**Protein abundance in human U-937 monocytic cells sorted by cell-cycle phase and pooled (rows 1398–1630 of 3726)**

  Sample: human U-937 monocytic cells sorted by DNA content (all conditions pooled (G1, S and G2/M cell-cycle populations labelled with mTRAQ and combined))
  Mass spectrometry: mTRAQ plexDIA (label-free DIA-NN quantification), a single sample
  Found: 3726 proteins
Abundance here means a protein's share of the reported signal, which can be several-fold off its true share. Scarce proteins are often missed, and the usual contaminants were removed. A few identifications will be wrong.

| Rank | Symbol | Accession | Protein name | Share (ppm) |
| --- | --- | --- | --- | --- |
| 1398 | C9orf78 | Q9NZ63 | Splicing factor C9orf78 | 110 |
| 1399 | DOHH | Q9BU89 | Deoxyhypusine hydroxylase | 110 |
| 1400 | HSDL2 | Q6YN16 | Hydroxysteroid dehydrogenase-like protein 2 | 110 |
| 1401 | COPB1 | P53618 | Coatomer subunit beta | 110 |
| 1402 | ZPR1 | O75312 | Zinc finger protein ZPR1 | 110 |
| 1403 | PFDN1 | O60925 | Prefoldin subunit 1 | 110 |
| 1404 | CSTF2 | P33240 | Cleavage stimulation factor subunit 2 | 110 |
| 1405 | UBE2M | P61081 | NEDD8-conjugating enzyme Ubc12 | 110 |
| 1406 | ERCC6L | Q2NKX8 | DNA excision repair protein ERCC-6-like | 110 |
| 1407 | EMILIN2 | Q9BXX0 | EMILIN-2 | 110 |
| 1408 | LACTB2 | Q53H82 | Endoribonuclease LACTB2 | 110 |
| 1409 | CAPZA2 | P47755 | F-actin-capping protein subunit alpha-2 | 110 |
| 1410 | PRKAR2A | P13861 | cAMP-dependent protein kinase type II-alpha regulatory subunit | 110 |
| 1411 | ACSF2 | Q96CM8 | Medium-chain acyl-CoA ligase ACSF2, mitochondrial | 110 |
| 1412 | CLPP | Q16740 | ATP-dependent Clp protease proteolytic subunit, mitochondrial | 110 |
| 1413 | UFC1 | Q9Y3C8 | Ubiquitin-fold modifier-conjugating enzyme 1 | 110 |
| 1414 | PPP2R2A | P63151 | Serine/threonine-protein phosphatase 2A 55 kDa regulatory subunit B alpha isoform | 110 |
| 1415 | ESYT2 | A0FGR8 | Extended synaptotagmin-2 | 110 |
| 1416 | MTAP | Q13126 | S-methyl-5'-thioadenosine phosphorylase | 110 |
| 1417 | GTF2F2 | P13984 | General transcription factor IIF subunit 2 | 110 |
| 1418 | ADA | P00813 | Adenosine deaminase | 110 |
| 1419 | GTPBP1 | O00178 | GTP-binding protein 1 | 110 |
| 1420 | WASHC2A/WASHC2C | Q641Q2 | WASH complex subunit 2A | 110 |
| 1421 | NTMT1 | Q9BV86 | N-terminal Xaa-Pro-Lys N-methyltransferase 1 | 110 |
| 1422 | EIF4A2 | Q14240 | Eukaryotic initiation factor 4A-II | 110 |
| 1423 | PTRHD1 | Q6GMV3 | Putative peptidyl-tRNA hydrolase PTRHD1 | 110 |
| 1424 | MED18 | Q9BUE0 | Mediator of RNA polymerase II transcription subunit 18 | 110 |
| 1425 | MTA2 | O94776 | Metastasis-associated protein MTA2 | 110 |
| 1426 | ACO1 | P21399 | Cytoplasmic aconitate hydratase | 110 |
| 1427 | LARP4 | Q71RC2 | La-related protein 4 | 110 |
| 1428 | OS9 | Q13438 | Protein OS-9 | 110 |
| 1429 | SMARCA5 | O60264 | SWI/SNF-related matrix-associated actin-dependent regulator of chromatin subfamily A member 5 | 110 |
| 1430 | CUL4A | Q13619 | Cullin-4A | 110 |
| 1431 | DCPS | Q96C86 | m7GpppX diphosphatase | 110 |
| 1432 | PRPF40A | O75400 | Pre-mRNA-processing factor 40 homolog A | 110 |
| 1433 | PDS5A | Q29RF7 | Sister chromatid cohesion protein PDS5 homolog A | 110 |
| 1434 | BTK | Q06187 | Tyrosine-protein kinase BTK | 110 |
| 1435 | FUBP3 | Q96I24 | Far upstream element-binding protein 3 | 110 |
| 1436 | SNRPF | P62306 | Small nuclear ribonucleoprotein F | 110 |
| 1437 | LYPLA2 | O95372 | Acyl-protein thioesterase 2 | 110 |
| 1438 | ERP44 | Q9BS26 | Endoplasmic reticulum resident protein 44 | 110 |
| 1439 | CCDC22 | O60826 | Coiled-coil domain-containing protein 22 | 110 |
| 1440 | POLR2I | P36954 | DNA-directed RNA polymerase II subunit RPB9 | 110 |
| 1441 | GFPT1 | Q06210 | Glutamine--fructose-6-phosphate aminotransferase [isomerizing] 1 | 110 |
| 1442 | OSBPL8 | Q9BZF1 | Oxysterol-binding protein-related protein 8 | 110 |
| 1443 | RPP30 | P78346 | Ribonuclease P protein subunit p30 | 100 |
| 1444 | PSME4 | Q14997 | Proteasome activator complex subunit 4 | 100 |
| 1445 | COG5 | Q9UP83 | Conserved oligomeric Golgi complex subunit 5 | 100 |
| 1446 | TSR1 | Q2NL82 | Pre-rRNA-processing protein TSR1 homolog | 100 |
| 1447 | USP15 | Q9Y4E8 | Ubiquitin carboxyl-terminal hydrolase 15 | 100 |
| 1448 | PAF1 | Q8N7H5 | RNA polymerase II-associated factor 1 homolog | 100 |
| 1449 | POLR2L | P62875 | DNA-directed RNA polymerases I, II, and III subunit RPABC5 | 100 |
| 1450 | NAGK | Q9UJ70 | N-acetyl-D-glucosamine kinase | 100 |
| 1451 | TFG | Q92734 | Protein TFG | 100 |
| 1452 | PPP1R8 | Q12972 | Nuclear inhibitor of protein phosphatase 1 | 100 |
| 1453 | VPS26A | O75436 | Vacuolar protein sorting-associated protein 26A | 100 |
| 1454 | SCAMP3 | O14828 | Secretory carrier-associated membrane protein 3 | 100 |
| 1455 | ARHGAP45 | Q92619 | Rho GTPase-activating protein 45 | 100 |
| 1456 | MPST | P25325 | 3-mercaptopyruvate sulfurtransferase | 100 |
| 1457 | MT2A/MT1G/MT1X | P02795 | Metallothionein-2 | 100 |
| 1458 | RNF2 | Q99496 | E3 ubiquitin-protein ligase RING2 | 100 |
| 1459 | DDX27 | Q96GQ7 | Probable ATP-dependent RNA helicase DDX27 | 100 |
| 1460 | PLCG2 | P16885 | 1-phosphatidylinositol 4,5-bisphosphate phosphodiesterase gamma-2 | 100 |
| 1461 | SRSF4 | Q08170 | Serine/arginine-rich splicing factor 4 | 100 |
| 1462 | MAP2K1 | Q02750 | Dual specificity mitogen-activated protein kinase kinase 1 | 100 |
| 1463 | SYK | P43405 | Tyrosine-protein kinase SYK | 100 |
| 1464 | PSMB2 | P49721 | Proteasome subunit beta type-2 | 100 |
| 1465 | RRP1 | P56182 | Ribosomal RNA processing protein 1 homolog A | 100 |
| 1466 | HMOX2 | P30519 | Heme oxygenase 2 | 100 |
| 1467 | SYNRG | Q9UMZ2 | Synergin gamma | 100 |
| 1468 | MIF | P14174 | Macrophage migration inhibitory factor | 100 |
| 1469 | RBM28 | Q9NW13 | RNA-binding protein 28 | 100 |
| 1470 | MPI | P34949 | Mannose-6-phosphate isomerase | 100 |
| 1471 | EIF3H | O15372 | Eukaryotic translation initiation factor 3 subunit H | 100 |
| 1472 | ZNF326 | Q5BKZ1 | DBIRD complex subunit ZNF326 | 100 |
| 1473 | GPX4 | P36969 | Phospholipid hydroperoxide glutathione peroxidase GPX4 | 100 |
| 1474 | GRIPAP1 | Q4V328 | GRIP1-associated protein 1 | 100 |
| 1475 | AGFG1 | P52594 | Arf-GAP domain and FG repeat-containing protein 1 | 100 |
| 1476 | UBE2O | Q9C0C9 | (E3-independent) E2 ubiquitin-conjugating enzyme | 100 |
| 1477 | Q6ZSR9 | Q6ZSR9 | Uncharacterized protein FLJ45252 | 100 |
| 1478 | SAP18 | O00422 | Histone deacetylase complex subunit SAP18 | 100 |
| 1479 | NAT10 | Q9H0A0 | RNA cytidine acetyltransferase | 100 |
| 1480 | NRDC | O43847 | Nardilysin | 100 |
| 1481 | LRRFIP1 | Q32MZ4 | Leucine-rich repeat flightless-interacting protein 1 | 100 |
| 1482 | NUP93 | Q8N1F7 | Nuclear pore complex protein Nup93 | 100 |
| 1483 | NUBP1 | P53384 | Cytosolic Fe-S cluster assembly factor NUBP1 | 100 |
| 1484 | MARCKS | P29966 | Myristoylated alanine-rich C-kinase substrate | 100 |
| 1485 | LYAR | Q9NX58 | Cell growth-regulating nucleolar protein | 100 |
| 1486 | ADSL | P30566 | Adenylosuccinate lyase | 100 |
| 1487 | PDXK | O00764 | Pyridoxal kinase | 100 |
| 1488 | PEA15 | Q15121 | Astrocytic phosphoprotein PEA-15 | 100 |
| 1489 | CAPN1 | P07384 | Calpain-1 catalytic subunit | 100 |
| 1490 | HDLBP | Q00341 | Vigilin | 99 |
| 1491 | DST | Q03001 | Dystonin | 99 |
| 1492 | SIN3A | Q96ST3 | Paired amphipathic helix protein Sin3a | 99 |
| 1493 | CISD1 | Q9NZ45 | CDGSH iron-sulfur domain-containing protein 1 | 99 |
| 1494 | GALK2 | Q01415 | N-acetylgalactosamine kinase | 99 |
| 1495 | NDUFA4 | O00483 | Cytochrome c oxidase subunit NDUFA4 | 99 |
| 1496 | PAFAH1B3 | Q15102 | Platelet-activating factor acetylhydrolase IB subunit alpha1 | 99 |
| 1497 | COPS4 | Q9BT78 | COP9 signalosome complex subunit 4 | 98 |
| 1498 | RPS6KA1 | Q15418 | Ribosomal protein S6 kinase alpha-1 | 98 |
| 1499 | XPOT | O43592 | Exportin-T | 98 |
| 1500 | HDDC3 | Q8N4P3 | Guanosine-3',5'-bis(diphosphate) 3'-pyrophosphohydrolase MESH1 | 98 |
| 1501 | SPART | Q8N0X7 | Spartin | 98 |
| 1502 | VPS29 | Q9UBQ0 | Vacuolar protein sorting-associated protein 29 | 98 |
| 1503 | RAB21 | Q9UL25 | Ras-related protein Rab-21 | 98 |
| 1504 | KIAA1143 | Q96AT1 | Uncharacterized protein KIAA1143 | 98 |
| 1505 | SRPK1 | Q96SB4 | SRSF protein kinase 1 | 97 |
| 1506 | STIM1 | Q13586 | Stromal interaction molecule 1 | 97 |
| 1507 | ADPGK | Q9BRR6 | ADP-dependent glucokinase | 97 |
| 1508 | U2SURP | O15042 | U2 snRNP-associated SURP motif-containing protein | 97 |
| 1509 | GCN1 | Q92616 | Stalled ribosome sensor GCN1 | 97 |
| 1510 | STOM | P27105 | Stomatin | 97 |
| 1511 | NCF4 | Q15080 | Neutrophil cytosol factor 4 | 97 |
| 1512 | GPAA1 | O43292 | GPI-anchor transamidase component GPAA1 | 97 |
| 1513 | RENBP | P51606 | N-acylglucosamine 2-epimerase | 96 |
| 1514 | PRP4K | Q13523 | Serine/threonine-protein kinase PRP4 homolog | 96 |
| 1515 | CDA | P32320 | Cytidine deaminase | 96 |
| 1516 | BCLAF1 | Q9NYF8 | Bcl-2-associated transcription factor 1 | 96 |
| 1517 | NPEPPS | P55786 | Puromycin-sensitive aminopeptidase | 96 |
| 1518 | TCOF1 | Q13428 | Treacle protein | 96 |
| 1519 | RCN1 | Q15293 | Reticulocalbin-1 | 95 |
| 1520 | MSRA | Q9UJ68 | Mitochondrial peptide methionine sulfoxide reductase | 95 |
| 1521 | SEPHS1 | P49903 | Selenide, water dikinase 1 | 95 |
| 1522 | AGPS | O00116 | Alkyldihydroxyacetonephosphate synthase, peroxisomal | 95 |
| 1523 | GNG5 | P63218 | Guanine nucleotide-binding protein G(I)/G(S)/G(O) subunit gamma-5 | 95 |
| 1524 | SNAP23 | O00161 | Synaptosomal-associated protein 23 | 95 |
| 1525 | ERH | P84090 | Enhancer of rudimentary homolog | 95 |
| 1526 | PDS5B | Q9NTI5 | Sister chromatid cohesion protein PDS5 homolog B | 95 |
| 1527 | KTN1 | Q86UP2 | Kinectin | 95 |
| 1528 | IFI30 | P13284 | Gamma-interferon-inducible lysosomal thiol reductase | 95 |
| 1529 | PDCL3 | Q9H2J4 | Phosducin-like protein 3 | 95 |
| 1530 | COX17 | Q14061 | Cytochrome c oxidase copper chaperone | 94 |
| 1531 | ACAA1 | P09110 | 3-ketoacyl-CoA thiolase, peroxisomal | 94 |
| 1532 | FLNC | Q14315 | Filamin-C | 94 |
| 1533 | COMMD6 | Q7Z4G1 | COMM domain-containing protein 6 | 94 |
| 1534 | SCAMP2 | O15127 | Secretory carrier-associated membrane protein 2 | 94 |
| 1535 | STXBP2 | Q15833 | Syntaxin-binding protein 2 | 94 |
| 1536 | LSM12 | Q3MHD2 | Protein LSM12 | 94 |
| 1537 | DSP | P15924 | Desmoplakin | 94 |
| 1538 | PLOD1 | Q02809 | Procollagen-lysine,2-oxoglutarate 5-dioxygenase 1 | 94 |
| 1539 | BZW2 | Q9Y6E2 | eIF5-mimic protein 1 | 93 |
| 1540 | USO1 | O60763 | General vesicular transport factor p115 | 93 |
| 1541 | TRA2A | Q13595 | Transformer-2 protein homolog alpha | 93 |
| 1542 | PAPSS1 | O43252 | Bifunctional 3'-phosphoadenosine 5'-phosphosulfate synthase 1 | 93 |
| 1543 | MRPL49 | Q13405 | Large ribosomal subunit protein mL49 | 93 |
| 1544 | RAB6A | P20340 | Ras-related protein Rab-6A | 93 |
| 1545 | ZC3H11A | O75152 | Zinc finger CCCH domain-containing protein 11A | 93 |
| 1546 | LZTFL1 | Q9NQ48 | Leucine zipper transcription factor-like protein 1 | 93 |
| 1547 | PPP2R1B | P30154 | Serine/threonine-protein phosphatase 2A 65 kDa regulatory subunit A beta isoform | 93 |
| 1548 | GALNT2 | Q10471 | Polypeptide N-acetylgalactosaminyltransferase 2 | 93 |
| 1549 | CAMK2G | Q13555 | Calcium/calmodulin-dependent protein kinase type II subunit gamma | 93 |
| 1550 | IRF2BPL | Q9H1B7 | Probable E3 ubiquitin-protein ligase IRF2BPL | 93 |
| 1551 | CASP1 | P29466 | Caspase-1 | 93 |
| 1552 | COX6B1 | P14854 | Cytochrome c oxidase subunit 6B1 | 93 |
| 1553 | COPZ1 | P61923 | Coatomer subunit zeta-1 | 93 |
| 1554 | PSMB5 | P28074 | Proteasome subunit beta type-5 | 92 |
| 1555 | RCOR1 | Q9UKL0 | REST corepressor 1 | 92 |
| 1556 | THOC6 | Q86W42 | THO complex subunit 6 | 92 |
| 1557 | RO60 | P10155 | RNA-binding protein RO60 | 92 |
| 1558 | CTSB | P07858 | Cathepsin B | 92 |
| 1559 | EIF2B5 | Q13144 | Translation initiation factor eIF2B subunit epsilon | 92 |
| 1560 | SARNP | P82979 | SAP domain-containing ribonucleoprotein | 92 |
| 1561 | LAMTOR5 | O43504 | Ragulator complex protein LAMTOR5 | 92 |
| 1562 | MAN2C1 | Q9NTJ4 | Alpha-mannosidase 2C1 | 92 |
| 1563 | UBQLN1 | Q9UMX0 | Ubiquilin-1 | 92 |
| 1564 | TPM2 | P07951 | Tropomyosin beta chain | 92 |
| 1565 | EXOC4 | Q96A65 | Exocyst complex component 4 | 92 |
| 1566 | VTA1 | Q9NP79 | Vacuolar protein sorting-associated protein VTA1 homolog | 92 |
| 1567 | IPO9 | Q96P70 | Importin-9 | 92 |
| 1568 | PEX14 | O75381 | Peroxisomal membrane protein PEX14 | 92 |
| 1569 | CELF2 | O95319 | CUGBP Elav-like family member 2 | 92 |
| 1570 | GM2A | P17900 | Ganglioside GM2 activator | 92 |
| 1571 | TIMM50 | Q3ZCQ8 | Mitochondrial import inner membrane translocase subunit TIM50 | 91 |
| 1572 | RRP9 | O43818 | U3 small nucleolar RNA-interacting protein 2 | 91 |
| 1573 | QSOX1 | O00391 | Sulfhydryl oxidase 1 | 91 |
| 1574 | BUD31 | P41223 | Protein BUD31 homolog | 91 |
| 1575 | IL17RA | Q96F46 | Interleukin-17 receptor A | 91 |
| 1576 | PEPD | P12955 | Xaa-Pro dipeptidase | 91 |
| 1577 | SRPRB | Q9Y5M8 | Signal recognition particle receptor subunit beta | 91 |
| 1578 | FLII | Q13045 | Protein flightless-1 homolog | 91 |
| 1579 | DFFA | O00273 | DNA fragmentation factor subunit alpha | 91 |
| 1580 | PPP4R2 | Q9NY27 | Serine/threonine-protein phosphatase 4 regulatory subunit 2 | 91 |
| 1581 | CDK1 | P06493 | Cyclin-dependent kinase 1 | 91 |
| 1582 | MRPL27 | Q9P0M9 | Large ribosomal subunit protein bL27m | 91 |
| 1583 | PSME3IP1 | Q9GZU8 | PSME3-interacting protein | 91 |
| 1584 | ATAD3B/ATAD3A | Q5T9A4 | ATPase family AAA domain-containing protein 3B | 91 |
| 1585 | DEF6 | Q9H4E7 | Differentially expressed in FDCP 6 homolog | 90 |
| 1586 | MRPL50 | Q8N5N7 | Large ribosomal subunit protein mL50 | 90 |
| 1587 | CISD2 | Q8N5K1 | CDGSH iron-sulfur domain-containing protein 2 | 90 |
| 1588 | IWS1 | Q96ST2 | Protein IWS1 homolog | 90 |
| 1589 | SMU1 | Q2TAY7 | WD40 repeat-containing protein SMU1 | 90 |
| 1590 | RTF2 | Q9BY42 | Replication termination factor 2 | 90 |
| 1591 | P3H1 | Q32P28 | Prolyl 3-hydroxylase 1 | 90 |
| 1592 | HINT2 | Q9BX68 | Adenosine 5'-monophosphoramidase HINT2 | 90 |
| 1593 | NSDHL | Q15738 | Sterol-4-alpha-carboxylate 3-dehydrogenase, decarboxylating | 90 |
| 1594 | NUP205 | Q92621 | Nuclear pore complex protein Nup205 | 90 |
| 1595 | AUP1 | Q9Y679 | Lipid droplet-regulating VLDL assembly factor AUP1 | 90 |
| 1596 | SH3BGRL3 | Q9H299 | SH3 domain-binding glutamic acid-rich-like protein 3 | 90 |
| 1597 | ARF4 | P18085 | ADP-ribosylation factor 4 | 89 |
| 1598 | CCDC154 | A6NI56 | Coiled-coil domain-containing protein 154 | 89 |
| 1599 | SEC23B | Q15437 | Protein transport protein Sec23B | 89 |
| 1600 | PDE12 | Q6L8Q7 | 2',5'-phosphodiesterase 12 | 89 |
| 1601 | FAF1 | Q9UNN5 | FAS-associated factor 1 | 89 |
| 1602 | MCTS1 | Q9ULC4 | Malignant T-cell-amplified sequence 1 | 89 |
| 1603 | STX12 | Q86Y82 | Syntaxin-12 | 89 |
| 1604 | GRHPR | Q9UBQ7 | Glyoxylate reductase/hydroxypyruvate reductase | 89 |
| 1605 | PUDP | Q08623 | Pseudouridine-5'-phosphatase | 89 |
| 1606 | ITGB1 | P05556 | Integrin beta-1 | 89 |
| 1607 | DHCR24 | Q15392 | Delta(24)-sterol reductase | 89 |
| 1608 | ERLIN2 | O94905 | Erlin-2 | 89 |
| 1609 | MRPL39 | Q9NYK5 | Large ribosomal subunit protein mL39 | 89 |
| 1610 | USP10 | Q14694 | Ubiquitin carboxyl-terminal hydrolase 10 | 88 |
| 1611 | NIP7 | Q9Y221 | 60S ribosome subunit biogenesis protein NIP7 homolog | 88 |
| 1612 | PRPF4 | O43172 | U4/U6 small nuclear ribonucleoprotein Prp4 | 88 |
| 1613 | ERLIN1 | O75477 | Erlin-1 | 88 |
| 1614 | IAH1 | Q2TAA2 | Isoamyl acetate-hydrolyzing esterase 1 homolog | 88 |
| 1615 | ATP5ME | P56385 | ATP synthase F(0) complex subunit e, mitochondrial | 88 |
| 1616 | NT5DC1 | Q5TFE4 | 5'-nucleotidase domain-containing protein 1 | 88 |
| 1617 | IMPDH1 | P20839 | Inosine-5'-monophosphate dehydrogenase 1 | 88 |
| 1618 | COPS5 | Q92905 | COP9 signalosome complex subunit 5 | 88 |
| 1619 | M6PR | P20645 | Cation-dependent mannose-6-phosphate receptor | 88 |
| 1620 | ATAD3A | Q9NVI7 | ATPase family AAA domain-containing protein 3A | 87 |
| 1621 | NUFIP2 | Q7Z417 | FMR1-interacting protein NUFIP2 | 87 |
| 1622 | MAPK14 | Q16539 | Mitogen-activated protein kinase 14 | 87 |
| 1623 | RBM12 | Q9NTZ6 | RNA-binding protein 12 | 87 |
| 1624 | TPP1 | O14773 | Tripeptidyl-peptidase 1 | 87 |
| 1625 | MTHFD1L | Q6UB35 | Monofunctional C1-tetrahydrofolate synthase, mitochondrial | 87 |
| 1626 | POLE4 | Q9NR33 | DNA polymerase epsilon subunit 4 | 87 |
| 1627 | RFC4 | P35249 | Replication factor C subunit 4 | 87 |
| 1628 | SUMF2 | Q8NBJ7 | Inactive C-alpha-formylglycine-generating enzyme 2 | 87 |
| 1629 | PTPN11 | Q06124 | Tyrosine-protein phosphatase non-receptor type 11 | 87 |
| 1630 | PGP | A6NDG6 | Glycerol-3-phosphate phosphatase | 87 |